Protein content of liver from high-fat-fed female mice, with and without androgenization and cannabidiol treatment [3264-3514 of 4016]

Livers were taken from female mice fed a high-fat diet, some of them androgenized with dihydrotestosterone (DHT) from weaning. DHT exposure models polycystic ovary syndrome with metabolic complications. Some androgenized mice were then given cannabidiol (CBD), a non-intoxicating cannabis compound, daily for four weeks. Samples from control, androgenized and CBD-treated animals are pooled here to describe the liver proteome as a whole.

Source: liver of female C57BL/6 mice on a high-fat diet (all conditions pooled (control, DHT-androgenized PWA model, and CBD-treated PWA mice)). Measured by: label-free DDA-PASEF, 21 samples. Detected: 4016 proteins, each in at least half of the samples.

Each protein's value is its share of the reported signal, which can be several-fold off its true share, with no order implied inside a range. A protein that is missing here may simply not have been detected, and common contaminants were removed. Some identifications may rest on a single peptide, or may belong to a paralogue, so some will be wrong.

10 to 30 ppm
- ATP-binding cassette sub-family F member 3 (Abcf3)
- Peroxisomal acyl-coenzyme A oxidase 3 (Acox3)
- Fatty acid CoA ligase Acsl3 (Acsl3)
- Acylphosphatase-2 (Acyp2)
- ADP-ribosylhydrolase ARH3 (Adprs)
- Aftiphilin (Aftph)
- N(4)-(beta-N-acetylglucosaminyl)-L-asparaginase (Aga)
- Allograft inflammatory factor 1 (Aif1)
- AP-3 complex subunit delta-1 (Ap3d1)
- ADP-ribosylation factor-like protein 6-interacting protein 4 (Arl6ip4)
- cAMP-regulated phosphoprotein 19 (Arpp19)
- BRISC and BRCA1-A complex member 2 (Babam2)
- eIF5-mimic protein 1 (Bzw2)
- Peripheral plasma membrane protein CASK (Cask)
- Caveolin-1 (Cav1)
- Chromobox protein homolog 1 (Cbx1)
- Coiled-coil domain-containing protein 43 (Ccdc43)
- Mitochondrial potassium channel (Ccdc51)
- Coiled-coil domain-containing protein 91 (Ccdc91)
- Centrin-3 (Cetn3)
- Complement factor I (Cfi)
- Charged multivesicular body protein 2a (Chmp2a)
- Cysteine and histidine-rich domain-containing protein 1 (Chordc1)
- CLIP-associating protein 2 (Clasp2)
- CCR4-NOT transcription complex subunit 9 (Cnot9)
- Quinone oxidoreductase-like protein 1 (Cryzl1)
- C-terminal-binding protein 1 (Ctbp1)
- Beta-catenin-like protein 1 (Ctnnbl1)
- ATP-dependent RNA helicase DHX29 (Dhx29)
- Deoxyribonuclease-2-alpha (Dnase2)
- D-aminoacyl-tRNA deacylase 2 (Dtd2)
- EEF1A lysine methyltransferase 1 (Eef1akmt1)
- Very long chain fatty acid elongase 5 (Elovl5)
- Elongator complex protein 3 (Elp3)
- Bis(5'-adenosyl)-triphosphatase enpp4 (Enpp4)
- F-box only protein 4 (Fbxo4)
- Fibrinogen-like protein 1 (Fgl1)
- Bis(5'-adenosyl)-triphosphatase (Fhit)
- Acyl-coenzyme A diphosphatase FITM2 (Fitm2)
- Fibronectin type-III domain-containing protein 3A (Fndc3a)
- Folate receptor beta (Folr2)
- Cation-independent mannose-6-phosphate receptor (Igf2r)
- 2-hydroxyacyl-CoA lyase 2 (Ilvbl)
- Importin-4 (Ipo4)
- KH domain-containing, RNA-binding, signal transduction-associated protein 3 (Khdrbs3)
- Kinesin-like protein KIF13A (Kif13a)
- Importin subunit alpha-3 (Kpna4)
- Importin subunit alpha-7 (Kpna6)
- Protein LTV1 homolog (Ltv1)
- Mannan-binding lectin serine protease 2 (Masp2)
- Microfibrillar-associated protein 1A (Mfap1a/Mfap1b)
- 55 kDa erythrocyte membrane protein (Mpp1)
- Macrophage scavenger receptor types I and II (Msr1)
- Mitochondrial carrier homolog 1 (Mtch1)
- Translation initiation factor IF-3, mitochondrial (Mtif3)
- NEDD4-binding protein 2-like 1 (N4bp2l1)
- N-terminal EF-hand calcium-binding protein 1 (Necab1)
- Peptide-N(4)-(N-acetyl-beta-glucosaminyl)asparagine amidase (Ngly1)
- Protein Niban 1 (Niban1)
- Nicotinamide riboside kinase 1 (Nmrk1)
- Nucleoporin p58/p45 (Nup58)
- ORM1-like protein 2 (Ormdl2)
- Presenilin-associated rhomboid-like protein, mitochondrial (Parl)
- PRKC apoptosis WT1 regulator protein (Pawr)
- Proliferating cell nuclear antigen (Pcna)
- Astrocytic phosphoprotein PEA-15 (Pea15)
- Peroxisomal membrane protein 11C (Pex11g)
- Serine/threonine-protein kinase N1 (Pkn1)
- Serine/threonine-protein kinase N2 (Pkn2)
- Pleckstrin homology domain-containing family O member 2 (Plekho2)
- Calcium-independent phospholipase A2-gamma (Pnpla8)
- Podocalyxin (Podxl)
- Amidophosphoribosyltransferase (Ppat)
- Serine/threonine-protein phosphatase 5 (Ppp5c)
- Serine/threonine-protein phosphatase 6 regulatory subunit 1 (Ppp6r1)
- Receptor-type tyrosine-protein phosphatase F (Ptprf)
- Uncharacterized protein FLJ45252 homolog (Q6PIU9)
- Double-strand-break repair protein rad21 homolog (Rad21)
- RalA-binding protein 1 (Ralbp1)
- Rap1 GTPase-GDP dissociation stimulator 1 (Rap1gds1)
- Protein RCC2 (Rcc2)
- Retinol dehydrogenase 10 (Rdh10)
- Retinol dehydrogenase 14 (Rdh14)
- Required for meiotic nuclear division protein 1 homolog (Rmnd1)
- Replication protein A 14 kDa subunit (Rpa3)
- Ribosomal protein S6 kinase alpha-1 (Rps6ka1)
- SUMO-activating enzyme subunit 1 (Sae1)
- Sec1 family domain-containing protein 2 (Scfd2)
- SCY1-like protein 2 (Scyl2)
- SH3 domain-binding glutamic acid-rich-like protein 2 (Sh3bgrl2)
- Small acidic protein (Smap)
- SWI/SNF-related matrix-associated actin-dependent regulator of chromatin subfamily A member 2 (Smarca2)
- Survival of motor neuron-related-splicing factor 30 (Smndc1)
- U5 small nuclear ribonucleoprotein 40 kDa protein (Snrnp40)
- Cytospin-A (Specc1l)
- SPRY domain-containing protein 7 (Spryd7)
- Splicing regulatory glutamine/lysine-rich protein 1 (Srek1)
- Metalloreductase STEAP3 (Steap3)
- Transcription elongation factor SPT5 (Supt5h)
- Tapasin-related protein (Tapbpl)
- Threonine--tRNA ligase, mitochondrial (Tars2)
- Deoxyribonuclease TATDN1 (Tatdn1)
- TBC1 domain family member 17 (Tbc1d17)
- Transcription elongation regulator 1 (Tcerg1)
- THO complex subunit 7 homolog (Thoc7)
- Thimet oligopeptidase (Thop1)
- Mitochondrial import inner membrane translocase subunit Tim21 (Timm21)
- Complex I assembly factor TIMMDC1, mitochondrial (Timmdc1)
- TLC domain-containing protein 4 (Tlcd4)
- TATA element modulatory factor (Tmf1)
- Thioredoxin-related transmembrane protein 4 (Tmx4)
- Tumor necrosis factor receptor type 1-associated DEATH domain protein (Tradd)
- Translocating chain-associated membrane protein 1 (Tram1)
- Translin-associated protein X (Tsnax)
- Tubulin--tyrosine ligase-like protein 12 (Ttll12)
- Thioredoxin domain-containing protein 9 (Txndc9)
- Ubiquitin-conjugating enzyme E2 J1 (Ube2j1)
- E3 ubiquitin-protein ligase UBR3 (Ubr3)
- Uridine-cytidine kinase 1 (Uck1)
- UDP-glucuronosyltransferase 2A2 (Ugt2a2/Ugt2a1)
- Ubiquitin carboxyl-terminal hydrolase 46 (Usp46/Usp12)
- Deubiquitinating protein VCPIP1 (Vcpip1)
- Vacuolar protein sorting-associated protein 26B (Vps26b)
- Vacuolar protein sorting-associated protein 45 (Vps45)
- X-ray repair cross-complementing protein 6 (Xrcc6)
- Tyrosine-protein kinase Yes (Yes1)
- Zinc finger and BTB domain-containing protein 20 (Zbtb20)
- Zinc fingers and homeoboxes protein 3 (Zhx3)
- E3 ubiquitin-protein ligase ZNF598 (Znf598)

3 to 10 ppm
- Acyl-CoA-binding domain-containing protein 6 (Acbd6)
- Protein ELYS (Ahctf1)
- S-adenosylhomocysteine hydrolase-like protein 1 (Ahcyl1)
- Alpha-ketoglutarate-dependent dioxygenase alkB homolog 3 (Alkbh3)
- RNA demethylase ALKBH5 (Alkbh5)
- Alsin (Als2)
- tRNA endonuclease ANKZF1 (Ankzf1)
- AP-3 complex subunit mu-1 (Ap3m1)
- Armadillo repeat-containing protein 10 (Armc10)
- Bisphosphoglycerate mutase (Bpgm)
- Golgi-resident adenosine 3',5'-bisphosphate 3'-phosphatase (Bpnt2)
- BRCA1-associated protein (Brap)
- Complement component C8 gamma chain (C8g)
- Coiled-coil domain-containing protein 9 (Ccdc9)
- Cdc42 effector protein 4 (Cdc42ep4)
- Cyclin-dependent kinase 5 (Cdk5)
- Protein CEBPZOS (Cebpzos)
- Anamorsin (Ciapin1)
- COMM domain-containing protein 8 (Commd8)
- Coronin-1A (Coro1a)
- Cytochrome c oxidase subunit 7B, mitochondrial (Cox7b)
- Neuferricin (Cyb5d2)
- Cytochrome P450 7A1 (Cyp7a1)
- DDB1- and CUL4-associated factor 7 (Dcaf7)
- DnaJ homolog subfamily B member 9 (Dnajb9)
- Elongator complex protein 1 (Elp1)
- Erbin (Erbin)
- Exocyst complex component 8 (Exoc8)
- Exosome complex component 10 (Exosc10)
- Exosome complex component RRP41 (Exosc4)
- Ezrin (Ezr)
- Coagulation factor X (F10)
- FERM, ARHGEF and pleckstrin domain-containing protein 2 (Farp2)
- F-box only protein 22 (Fbxo22)
- Peptidyl-prolyl cis-trans isomerase FKBP5 (Fkbp5)
- Protein flightless-1 homolog (Flii)
- Fascin (Fscn1)
- Neutral alpha-glucosidase C (Ganc)
- GDNF family receptor alpha-1 (Gfra1)
- Gamma-glutamyl hydrolase (Ggh)
- Golgin subfamily A member 4 (Golga4)
- Growth factor receptor-bound protein 7 (Grb7)
- H-2 class I histocompatibility antigen, Q7 alpha chain (H2-Q7)
- Intracellular hyaluronan-binding protein 4 (Habp4)
- 3'-5' exoribonuclease HELZ2 (Helz2)
- Protein Hikeshi (Hikeshi)
- Hepatocyte nuclear factor 4-alpha (Hnf4a)
- Homer protein homolog 2 (Homer2)
- Iron-sulfur cluster co-chaperone protein HscB (Hscb)
- Insulin-like growth factor-binding protein complex acid labile subunit (Igfals)
- Pro-interleukin-16 (Il16)
- Integrin-linked kinase-associated serine/threonine phosphatase 2C (Ilkap)
- Inositol polyphosphate 1-phosphatase (Inpp1)
- Integrin alpha-V (Itgav)
- Inositol 1,4,5-trisphosphate-gated calcium channel ITPR1 (Itpr1)
- Tyrosine-protein kinase Lyn (Lyn)
- Macoilin (Maco1)
- Methionine aminopeptidase 1D, mitochondrial (Metap1d)
- Mitochondrial fission factor (Mff)
- MIF4G domain-containing protein (Mif4gd)
- Myeloid cell nuclear differentiation antigen-like protein (Mndal)
- Large ribosomal subunit protein mL42 (Mrpl42)
- RNA-binding protein Musashi homolog 2 (Msi2)
- Protein arginine methyltransferase NDUFAF7, mitochondrial (Ndufaf7)
- N-terminal EF-hand calcium-binding protein 2 (Necab2)
- Serine/threonine-protein kinase Nek7 (Nek7)
- Cytosolic Fe-S cluster assembly factor NUBP2 (Nubp2)
- Nucleobindin-2 (Nucb2)
- Bis(5'-nucleosyl)-tetraphosphatase [asymmetrical] (Nudt2)
- Diphosphoinositol polyphosphate phosphohydrolase 1 (Nudt3)
- FMR1-interacting protein NUFIP2 (Nufip2)
- Nuclear pore membrane glycoprotein 210 (Nup210)
- Oxysterol-binding protein-related protein 8 (Osbpl8)
- Protein mono-ADP-ribosyltransferase PARP3 (Parp3)
- PEST proteolytic signal-containing nuclear protein (Pcnp)
- 2',5'-phosphodiesterase 12 (Pde12)
- Peroxisomal membrane protein 11B (Pex11b)
- Phosphorylase b kinase regulatory subunit alpha, skeletal muscle isoform (Phka1)
- Phosphorylase b kinase regulatory subunit beta (Phkb)
- Phosphatidylinositol 4-phosphate 3-kinase C2 domain-containing subunit alpha (Pik3c2a)
- Procollagen-lysine,2-oxoglutarate 5-dioxygenase 1 (Plod1)
- Serine/threonine-protein phosphatase PP1-gamma catalytic subunit (Ppp1cc)
- PRA1 family protein 2 (Praf2)
- Serine/threonine-protein kinase PRP4 homolog (Prp4k)
- Phosphoribosyl pyrophosphate synthase-associated protein 2 (Prpsap2)
- Small ribosomal subunit protein mS39 (Ptcd3)
- Prothymosin alpha (Ptma)
- UPF0729 protein C18orf32 homolog (Q91WE4)
- Uncharacterized protein C2orf72 homolog (Q9CYS6)
- Ras-related protein Rab-24 (Rab24)
- RNA-binding protein 47 (Rbm47)
- GTP-binding protein Rheb (Rheb)
- Mitochondrial mRNA pseudouridine synthase Rpusd3 (Rpusd3)
- Serum amyloid A-1 protein (Saa1)
- Thialysine N-epsilon-acetyltransferase (Sat2)
- Secretory carrier-associated membrane protein 1 (Scamp1)
- Stromal cell-derived factor 2 (Sdf2)
- Actin-histidine N-methyltransferase (Setd3)
- Paired amphipathic helix protein Sin3a (Sin3a)
- Solute carrier family 2, facilitated glucose transporter member 9 (Slc2a9)
- Proton-coupled zinc antiporter SLC30A1 (Slc30a1)
- SWI/SNF-related matrix-associated actin-dependent regulator of chromatin subfamily D member 2 (Smarcd2)
- Structural maintenance of chromosomes protein 3 (Smc3)
- Sphingomyelin phosphodiesterase 2 (Smpd2)
- WD40 repeat-containing protein SMU1 (Smu1)
- Sphingosine kinase 2 (Sphk2)
- SLIT-ROBO Rho GTPase-activating protein 2 (Srgap2)
- STING ER exit protein (Steep1)
- Serine/threonine-protein kinase 4 (Stk4)
- Striatin (Strn)
- FACT complex subunit SPT16 (Supt16h)
- TBC1 domain family member 13 (Tbc1d13)
- TBC1 domain family member 5 (Tbc1d5)
- F-box-like/WD repeat-containing protein TBL1XR1 (Tbl1xr1)
- TLE family member 5 (Tle5)
- Tripartite motif-containing protein 12A (Trim12a)
- Tetratricopeptide repeat protein 4 (Ttc4)
- Uroporphyrinogen-III synthase (Uros)
- Vacuolar protein sorting-associated protein 37A (Vps37a)
- Exportin-T (Xpot)
- Protein YIPF4 (Yipf4)
- E3 ubiquitin-protein ligase ZNRF2 (Znrf2)